**pyrE Orotate phosphoribosyltransferase in Escherichia coli**

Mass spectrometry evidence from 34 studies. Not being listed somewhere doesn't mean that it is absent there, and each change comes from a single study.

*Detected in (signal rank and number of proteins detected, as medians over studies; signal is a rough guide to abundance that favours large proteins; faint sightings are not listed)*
biofilm; no. 700 of 2500 (1 study)
cultured cells (Escherichia coli with Piromyces finnis); no. 690 of 1600 (1 study)
cultured cells; no. 810 of 1900 (26 studies, middle half 530 to 1100)
cultured cells (Escherichia coli with Escherichia virus T7); no. 1100 of 2700 (1 study)

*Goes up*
aerobic vs anaerobic growth, wild type, in Escherichia coli K-12 MG1655 cells grown in MOPS glucose minimal medium: 1.7x (n=3)
90 min outgrowth vs stationary phase (0 min), in Escherichia coli K-12 cells growing in LB: quantified only in 90 min (n=2)
rpoB H526Y mutant vs wild type, in Escherichia coli MG1655 cultures grown to mid-log phase: 2.2x (n=3)
exponential phase vs lag phase, in Escherichia coli K-12 DH5α cells grown in M9LB medium: 1.4x (n=3)
hfq deletion vs wild type, in Escherichia coli K-12 MG1655 cells grown in Gutnick minimal medium and nitrogen-starved for 24 h: 2x (n=3)
glucose plus casamino acids vs glucose only, strain LY177, in Escherichia coli cells grown in M9 minimal medium: 2x (n=3)
tolC ybjP double deletion vs wild type, exponential phase, in Escherichia coli BW25113 cells grown in Mueller Hinton broth, exponential phase: 1.6x (n=3)
EPEC-0 infection (2 h) vs uninfected, in human SNU-C5 colorectal cancer cells: 4.6x (n=2)
EPEC-1 infection (2 h) vs uninfected, in human SNU-C5 colorectal cancer cells: 17x (n=2)
EPEC-2 infection (2 h) vs uninfected, in human SNU-C5 colorectal cancer cells: 14x (n=2)
EPEC-1 TirAA infection (2 h) vs uninfected, in human SNU-C5 colorectal cancer cells: 21x (n=2)

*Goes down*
fur deletion vs wild type, anaerobic growth, in uropathogenic Escherichia coli CFT073 cells grown in MOPS glucose minimal medium: 2x (n=3)
early stationary phase vs exponential phase, in Escherichia coli K-12 DH5α cells grown in M9LB medium: 1.8x (n=3)
sdsR deletion vs wild type, in Escherichia coli K-12 MG1655 cells grown in Gutnick minimal medium and nitrogen-starved for 24 h: 1.8x (n=3)
nitroxoline-resistant mutant M7 vs wild type, in Escherichia coli ATCC 25922 grown to early stationary phase in Mueller-Hinton broth: 3x (n=4)
Resc4 expression vs natural metC expression, in soluble fraction of E. coli delta metC cells grown in minimal medium to stationary phase: quantified only in metC soluble (n=3)